Title: Whole-cell proteome of mouse fibroblasts held in suspension after serum starvation (1 to 370 of 4811)

Mouse fibroblasts were deprived of serum for three hours, detached with trypsin and kept in suspension in serum-free medium for an hour before whole-cell lysis. The study examines how the fibronectin-binding integrins αvβ3 and α5β1 differ in controlling the RhoA activator Lfc (GEF-H1 in humans), which is held inactive on microtubules. This page combines all the study's conditions into one profile of what these cells contain.

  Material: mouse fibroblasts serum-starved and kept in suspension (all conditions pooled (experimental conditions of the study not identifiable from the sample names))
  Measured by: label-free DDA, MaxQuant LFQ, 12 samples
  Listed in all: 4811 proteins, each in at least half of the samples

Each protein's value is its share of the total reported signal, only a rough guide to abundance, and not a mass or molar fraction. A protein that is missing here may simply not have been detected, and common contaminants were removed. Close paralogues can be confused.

  Actg1 [P63260] — 2.4%
  Vim [P20152] — 2.3%
  H4c1 [P62806] — 1.3%
  Hsp90ab1 [P11499] — 1.3%
  Myh9 [Q8VDD5] — 1.3%
  Eef1a1 [P10126] — 1%
  Ahnak [E9Q616] — 0.98%
  Hist1h2bp/H2bc12/H2bc3/… [Q8CGP2] — 0.94%
  Hspa8 [P63017] — 0.93%
  Plec [Q9QXS1] — 0.89%
  Gapdh [P16858] — 0.87%
  Eef2 [P58252] — 0.83%
  Hspa5 [P20029] — 0.78%
  H3c2 [P84228] — 0.77%
  Anxa2 [P07356] — 0.71%
  Hspd1 [P63038] — 0.71%
  Tuba1b [P05213] — 0.6%
  S100a6 [P14069] — 0.59%
  Flna [Q8BTM8] — 0.59%
  Tubb4b/Tubb4a [P68372] — 0.58%
  Lmna [P48678] — 0.54%
  Vcp [Q01853] — 0.5%
  Atp5f1b [P56480] — 0.49%
  Pkm [P52480] — 0.48%
  Npm1 [Q61937] — 0.47%
  Eno1 [P17182] — 0.47%
  Pdia3 [P27773] — 0.47%
  Serpinh1 [P19324] — 0.46%
  H2ax [P27661] — 0.45%
  H2ac20/Hist2h2aa1 [Q64523] — 0.41%
  Flnb [Q80X90] — 0.41%
  Mdh2 [P08249] — 0.41%
  Hnrnpa2b1 [O88569] — 0.4%
  Mybbp1a [Q7TPV4] — 0.4%
  Ppia [P17742] — 0.37%
  Atp5f1a [Q03265] — 0.37%
  Ncl [P09405] — 0.36%
  Hsp90b1 [P08113] — 0.35%
  Ywhae [P62259] — 0.34%
  Nme2 [Q01768] — 0.33%
  Hnrnpk [P61979] — 0.33%
  P4hb [P09103] — 0.33%
  Cltc [Q68FD5] — 0.33%
  Ywhaz [P63101] — 0.32%
  Pgk1 [P09411] — 0.32%
  Hspa9 [P38647] — 0.31%
  Lgals1 [P16045] — 0.31%
  Hnrnpu [Q8VEK3] — 0.3%
  Actn4 [P57780] — 0.3%
  Hsp90aa1 [P07901] — 0.28%
  Ptbp1 [P17225] — 0.28%
  Hnrnpm [Q9D0E1] — 0.28%
  Calr [P14211] — 0.28%
  Prdx1 [P35700] — 0.28%
  Ddx5 [Q61656] — 0.27%
  H1-1 [P43275] — 0.27%
  Rpsa [P14206] — 0.27%
  Ldha [P06151] — 0.26%
  Rpl4 [Q9D8E6] — 0.26%
  Stip1 [Q60864] — 0.25%
  Kpnb1 [P70168] — 0.25%
  Eif4a1 [P60843] — 0.24%
  Shmt2 [Q9CZN7] — 0.23%
  Hnrnpa3 [Q8BG05] — 0.23%
  Cct3 [P80318] — 0.22%
  Rplp0 [P14869] — 0.22%
  Eef1g [Q9D8N0] — 0.22%
  Tpm3 [P21107] — 0.22%
  Anxa1 [P10107] — 0.22%
  Rpl7a [P12970] — 0.22%
  Tln1 [P26039] — 0.22%
  Phgdh [Q61753] — 0.22%
  Rps8 [P62242] — 0.21%
  Pgam1 [Q9DBJ1] — 0.21%
  H1-4 [P43274] — 0.21%
  Uba1 [Q02053] — 0.21%
  Rack1 [P68040] — 0.21%
  Rps3 [P62908] — 0.21%
  Rplp2 [P99027] — 0.2%
  Hnrnpl [Q8R081] — 0.2%
  Rps4x [P62702] — 0.2%
  Aco2 [Q99KI0] — 0.2%
  Dhx9 [O70133] — 0.2%
  Rps3a [P97351] — 0.2%
  Eef1d [P57776] — 0.2%
  Vars1 [Q9Z1Q9] — 0.2%
  Fasn [P19096] — 0.2%
  Hnrnpa1 [Q5EBP8] — 0.2%
  Myl6 [Q60605] — 0.19%
  H1-5 [P43276] — 0.19%
  Tpi1 [P17751] — 0.19%
  Cfl1 [P18760] — 0.19%
  Cct8 [P42932] — 0.19%
  Sfpq [Q8VIJ6] — 0.18%
  Actc1/Acta1 [P68033] — 0.18%
  Pabpc1 [P29341] — 0.18%
  Rpl7 [P14148] — 0.18%
  Rps27a [P62983] — 0.18%
  Msn [P26041] — 0.17%
  Fscn1 [Q61553] — 0.17%
  Cct5 [P80316] — 0.17%
  Cct2 [P80314] — 0.17%
  Ddx21 [Q9JIK5] — 0.17%
  Pcbp2 [Q61990] — 0.17%
  S100a4 [P07091] — 0.17%
  Aldh2 [P47738] — 0.16%
  Rpl3 [P27659] — 0.16%
  Prpf8 [Q99PV0] — 0.16%
  Dync1h1 [Q9JHU4] — 0.16%
  Cct4 [P80315] — 0.16%
  Nes [Q6P5H2] — 0.16%
  Nono [Q99K48] — 0.16%
  Got2 [P05202] — 0.16%
  H2az2/H2az1 [Q3THW5] — 0.16%
  Slc25a4 [P48962] — 0.15%
  Mif [P34884] — 0.15%
  Ran [P62827] — 0.15%
  Tkt [P40142] — 0.15%
  Aldoa [P05064] — 0.15%
  Anxa5 [P48036] — 0.15%
  Rpl6 [P47911] — 0.15%
  Rpn1 [Q91YQ5] — 0.15%
  Hspa4 [Q61316] — 0.15%
  Hnrnph1 [O35737] — 0.15%
  Tubb5 [P99024] — 0.15%
  Vcl [Q64727] — 0.15%
  Ddx39b [Q9Z1N5] — 0.14%
  Rps7 [P62082] — 0.14%
  Trim28 [Q62318] — 0.14%
  Tcp1 [P11983] — 0.14%
  Rps5 [P97461] — 0.14%
  Rps9 [Q6ZWN5] — 0.14%
  Lmnb1 [P14733] — 0.14%
  Rpl23a [P62751] — 0.14%
  Pcna [P17918] — 0.14%
  Snrnp200 [Q6P4T2] — 0.14%
  Eif3a [P23116] — 0.14%
  Ddx3x/D1Pas1 [Q62167] — 0.13%
  Rps2 [P25444] — 0.13%
  Cs [Q9CZU6] — 0.13%
  Eprs1 [Q8CGC7] — 0.13%
  Rps14 [P62264] — 0.13%
  Eif5a [P63242] — 0.13%
  Rps11 [P62281] — 0.13%
  Rpl5 [P47962] — 0.13%
  Rps19 [Q9CZX8] — 0.13%
  Pfn1 [P62962] — 0.13%
  Cct6a [P80317] — 0.13%
  Hspe1 [Q64433] — 0.13%
  Aars1 [Q8BGQ7] — 0.13%
  Pcbp1 [P60335] — 0.13%
  Rpl13 [P47963] — 0.13%
  Ipo5 [Q8BKC5] — 0.13%
  Ganab [Q8BHN3] — 0.13%
  Sptan1 [P16546] — 0.12%
  Khsrp [Q3U0V1] — 0.12%
  Arhgdia [Q99PT1] — 0.12%
  Tagln2 [Q9WVA4] — 0.12%
  Pa2g4 [P50580] — 0.12%
  Rps18 [P62270] — 0.12%
  Iqgap1 [Q9JKF1] — 0.12%
  Ppp2r1a [Q76MZ3] — 0.12%
  Cse1l [Q9ERK4] — 0.12%
  Calm3/Calm2/Calm1/… [P0DP28] — 0.12%
  Cyb5r3 [Q9DCN2] — 0.12%
  Pck2 [Q8BH04] — 0.12%
  Hsph1 [Q61699] — 0.12%
  Lrrc59 [Q922Q8] — 0.12%
  Gstp1/Gstp2 [P19157] — 0.12%
  Rps16 [P14131] — 0.12%
  Snd1 [Q78PY7] — 0.12%
  Idh2 [P54071] — 0.12%
  Rbm3 [O89086] — 0.11%
  Ppp1ca [P62137] — 0.11%
  Rpl8 [P62918] — 0.11%
  Gdi2 [Q61598] — 0.11%
  Rps6 [P62754] — 0.11%
  Ywhag [P61982] — 0.11%
  H1-2 [P15864] — 0.11%
  Mcm5 [P49718] — 0.11%
  Rpl10a [P53026] — 0.11%
  Phb1 [P67778] — 0.11%
  Canx [P35564] — 0.11%
  Prdx2 [Q61171] — 0.11%
  Cald1 [Q8VCQ8] — 0.11%
  Mcm6 [P97311] — 0.11%
  Rpl12 [P35979] — 0.11%
  Rrbp1 [Q99PL5] — 0.11%
  Serbp1 [Q9CY58] — 0.11%
  Eif4g1 [Q6NZJ6] — 0.11%
  Tmpo [Q61033] — 0.11%
  Set [Q9EQU5] — 0.11%
  Rpl10/Rpl10l [Q6ZWV3] — 0.11%
  Ahcy [P50247] — 0.11%
  Tp53 [P02340] — 0.11%
  Nop56 [Q9D6Z1] — 0.1%
  Mcm3 [P25206] — 0.1%
  Tpm4 [Q6IRU2] — 0.1%
  Actn1 [Q7TPR4] — 0.1%
  Hnrnpd [Q60668] — 0.1%
  Cct7 [P80313] — 0.1%
  Rpl18 [P35980] — 0.1%
  Srsf1 [Q6PDM2] — 0.1%
  Top2a [Q01320] — 0.099%
  Myl12a [Q6ZWQ9] — 0.099%
  Sptbn1 [Q62261] — 0.099%
  Psmd2 [Q8VDM4] — 0.099%
  Rpl17 [Q9CPR4] — 0.098%
  Tpm1 [P58771] — 0.098%
  Lrpprc [Q6PB66] — 0.097%
  Eif4a3 [Q91VC3] — 0.097%
  Cand1 [Q6ZQ38] — 0.095%
  Ptma [P26350] — 0.095%
  Tars1 [Q9D0R2] — 0.095%
  Atic [Q9CWJ9] — 0.095%
  Tardbp [Q921F2] — 0.094%
  Eef1b [O70251] — 0.094%
  Numa1 [E9Q7G0] — 0.093%
  Kars1 [Q99MN1] — 0.093%
  Pdia4 [P08003] — 0.093%
  Rpl15 [Q9CZM2] — 0.092%
  Rpl27 [P61358] — 0.092%
  Chd4 [Q6PDQ2] — 0.092%
  Aldh18a1 [Q9Z110] — 0.092%
  Sf3b1 [Q99NB9] — 0.092%
  Rpl11 [Q9CXW4] — 0.091%
  Slc25a3 [Q8VEM8] — 0.091%
  Gsn [P13020] — 0.09%
  Pdia6 [Q922R8] — 0.088%
  Myh10 [Q61879] — 0.088%
  Hnrnpf [Q9Z2X1] — 0.087%
  Mcm4 [P49717] — 0.087%
  Mcm7 [Q61881] — 0.087%
  Cad [B2RQC6] — 0.087%
  Rpl23 [P62830] — 0.087%
  Eftud2 [O08810] — 0.087%
  Rps12 [P63323] — 0.087%
  Uqcrc2 [Q9DB77] — 0.087%
  Gcn1 [E9PVA8] — 0.086%
  Rps13 [P62301] — 0.086%
  Prpf19 [Q99KP6] — 0.085%
  Hnrnpab [Q99020] — 0.085%
  Acly [Q91V92] — 0.085%
  Matr3 [Q8K310] — 0.085%
  Sf3b3 [Q921M3] — 0.084%
  Nop58 [Q6DFW4] — 0.084%
  Rbmxl1 [Q91VM5] — 0.084%
  Hmgb1 [P63158] — 0.084%
  Ssb [P32067] — 0.084%
  Srrm2 [Q8BTI8] — 0.083%
  Rplp1 [P47955] — 0.083%
  Tufm [Q8BFR5] — 0.083%
  Myof [Q69ZN7] — 0.083%
  Hnrnpc [Q9Z204] — 0.082%
  Tmsb10 [Q6ZWY8] — 0.082%
  Phb2 [O35129] — 0.082%
  Ybx1 [P62960] — 0.081%
  Ranbp1 [P34022] — 0.08%
  Rpl18a [P62717] — 0.08%
  Gpi [P06745] — 0.08%
  Paics [Q9DCL9] — 0.08%
  St13 [Q99L47] — 0.079%
  Tpr [Q7M739] — 0.079%
  Flnc [Q8VHX6] — 0.078%
  Srsf3 [P84104] — 0.078%
  Mcm2 [P97310] — 0.078%
  Lars1 [Q8BMJ2] — 0.078%
  Ppib [P24369] — 0.078%
  Rpl28 [P41105] — 0.078%
  Rbbp7 [Q60973] — 0.077%
  Dhx15 [O35286] — 0.077%
  Aldh1l2 [Q8K009] — 0.076%
  Map4 [P27546] — 0.076%
  Txn [P10639] — 0.076%
  Atp1a1 [Q8VDN2] — 0.076%
  Ywhaq [P68254] — 0.076%
  Hmgb2 [P30681] — 0.075%
  Rps21 [Q9CQR2] — 0.075%
  Vdac1 [Q60932] — 0.075%
  Cox5a [P12787] — 0.074%
  Rsl1d1 [Q8BVY0] — 0.074%
  Tnpo1 [Q8BFY9] — 0.074%
  Rpl22 [P67984] — 0.074%
  Ckap4 [Q8BMK4] — 0.073%
  Uggt1 [Q6P5E4] — 0.073%
  Hdlbp [Q8VDJ3] — 0.073%
  Pebp1 [P70296] — 0.072%
  U2af2 [P26369] — 0.072%
  Akr1b1 [P45376] — 0.071%
  Rps17 [P63276] — 0.071%
  Hadha [Q8BMS1] — 0.07%
  Rps20 [P60867] — 0.07%
  Mtap [Q9CQ65] — 0.07%
  Arf1/Arf3 [P84078] — 0.07%
  Calu [O35887] — 0.07%
  Ddx17 [Q501J6] — 0.069%
  Dpysl2 [O08553] — 0.069%
  Rpl9 [P51410] — 0.069%
  Impdh2 [P24547] — 0.069%
  G3bp1 [P97855] — 0.068%
  Rars1 [Q9D0I9] — 0.068%
  Xpo1 [Q6P5F9] — 0.068%
  Psat1 [Q99K85] — 0.067%
  Prmt1 [Q9JIF0] — 0.067%
  Umps [P13439] — 0.067%
  S100a10 [P08207] — 0.067%
  Slc3a2 [P10852] — 0.066%
  Eif4b [Q8BGD9] — 0.066%
  Epb41l2 [O70318] — 0.066%
  Uqcrc1 [Q9CZ13] — 0.066%
  Dnmt1 [P13864] — 0.066%
  H1-0 [P10922] — 0.066%
  Hyou1 [Q9JKR6] — 0.065%
  Cap1 [P40124] — 0.065%
  Copa [Q8CIE6] — 0.065%
  Syncrip [Q7TMK9] — 0.065%
  C1qbp [Q8R5L1] — 0.064%
  Fkbp4 [P30416] — 0.064%
  Ywhab [Q9CQV8] — 0.064%
  Caprin1 [Q60865] — 0.064%
  Gart [Q64737] — 0.064%
  Glud1 [P26443] — 0.064%
  Hnrnpr [Q8VHM5] — 0.063%
  Rpl27a [P14115] — 0.063%
  Ywhah [P68510] — 0.063%
  Rnf213 [E9Q555] — 0.063%
  Eif3c [Q8R1B4] — 0.063%
  Nap1l1 [P28656] — 0.063%
  Ap1b1 [O35643] — 0.063%
  Eif2s3x/Eif2s3y [Q9Z0N1] — 0.063%
  Atp2a2 [O55143] — 0.063%
  Hsd17b10 [O08756] — 0.063%
  Psap [Q61207] — 0.063%
  Ilf3 [Q9Z1X4] — 0.062%
  Nasp [Q99MD9] — 0.062%
  Sf3b2 [Q3UJB0] — 0.062%
  Pgd [Q9DCD0] — 0.062%
  Atp5po [Q9DB20] — 0.062%
  Rpl36 [P47964] — 0.061%
  Elavl1 [P70372] — 0.061%
  Ybx3 [Q9JKB3] — 0.061%
  Srsf2 [Q62093] — 0.061%
  Rpl24 [Q8BP67] — 0.061%
  Rpl26 [P61255] — 0.06%
  Actr3 [Q99JY9] — 0.06%
  Hp1bp3 [Q3TEA8] — 0.06%
  Puf60 [Q3UEB3] — 0.06%
  Slc25a5 [P51881] — 0.06%
  Gars1 [Q9CZD3] — 0.06%
  Erh [P84089] — 0.06%
  Etfa [Q99LC5] — 0.06%
  Copb1 [Q9JIF7] — 0.059%
  Rpl21 [O09167] — 0.059%
  Atp5pd [Q9DCX2] — 0.059%
  Prdx4 [O08807] — 0.059%
  Acat1 [Q8QZT1] — 0.059%
  Cars1 [Q9ER72] — 0.059%
  Ranbp2 [Q9ERU9] — 0.059%
  Eif3b [Q8JZQ9] — 0.059%
  Ruvbl1 [P60122] — 0.058%
  P4ha2 [Q60716] — 0.058%
  Psmd1 [Q3TXS7] — 0.058%
  Yars1 [Q91WQ3] — 0.058%
  Rpl30 [P62889] — 0.058%
  Rpl19 [P84099] — 0.058%
  Rbm39 [Q8VH51] — 0.058%
  Rnh1 [Q91VI7] — 0.057%
  Mki67 [E9PVX6] — 0.057%
  Psmd11 [Q8BG32] — 0.057%
  Rps15 [P62843] — 0.056%

Cytoskeletal proteins lead the list: cytoplasmic actin, vimentin, non-muscle myosin-9, plectin, filamins and tubulins, alongside histones, chaperones and glycolytic enzymes. The collagen chaperone Serpin H1 (HSP47) and galectin-1 rank high, which fits a fibroblast identity. Values are each protein's share of the total measured intensity, not absolute amounts.